# Drosophila melanogaster mRpL20 – Large ribosomal subunit protein bL20m

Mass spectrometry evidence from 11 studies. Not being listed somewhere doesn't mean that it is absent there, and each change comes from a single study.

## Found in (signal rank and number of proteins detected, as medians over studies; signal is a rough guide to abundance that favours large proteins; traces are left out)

  flight muscle — rank 910 of 2200 (1 study)
  prepupa — rank 1900 of 6900 (1 study)
  larva — rank 1700 of 5100 (2 studies, 820 to 2700)
  testis — rank 2600 of 5700 (1 study)
  whole body — rank 2600 of 4900 (2 studies, 2200 to 3000)

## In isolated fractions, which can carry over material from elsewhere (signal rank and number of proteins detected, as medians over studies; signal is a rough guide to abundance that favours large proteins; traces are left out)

  L2-4 cells, final pellet — rank 920 of 3300 (1 study)

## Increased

  heterozygous dilp1 mutation vs mtDNA mutator alone, in whole third instar Drosophila melanogaster larvae: 1.5× (n=4)

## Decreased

  P. entomophila infection (16 h) vs uninfected, in dissected guts of adult male Drosophila melanogaster: 1.6× (n=5)
  P. entomophila infection (16 h) vs uninfected, in dissected guts of adult female Drosophila melanogaster: 1.6× (n=5)
  POLγ exonuclease-deficient mtDNA mutator vs tamas wild-type control, in whole third instar Drosophila melanogaster larvae: 1.8× (n=4)

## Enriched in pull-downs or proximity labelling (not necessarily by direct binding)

  Hrp48-GFP pull-down vs GFP alone, in anti-GFP pull-downs from ovaries of transgenic Drosophila melanogaster flies: quantified only in Hrp48 (n=3)
  Vasa-GFP pull-down vs GFP alone, in anti-GFP pull-downs from ovaries of transgenic Drosophila melanogaster flies: quantified only in Vasa (n=3)
  UV crosslinked vs non-crosslinked, in oligo-dT polyA+ RNA pull-downs from Drosophila S2 cells: 9.6× (n=3)
  formaldehyde crosslinked vs non-crosslinked, in oligo-dT polyA+ RNA pull-downs from Drosophila S2 cells: 20× (n=3)

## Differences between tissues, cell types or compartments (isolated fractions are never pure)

  jump muscle vs flight muscle, in Drosophila melanogaster: 5.7× lower (n=2)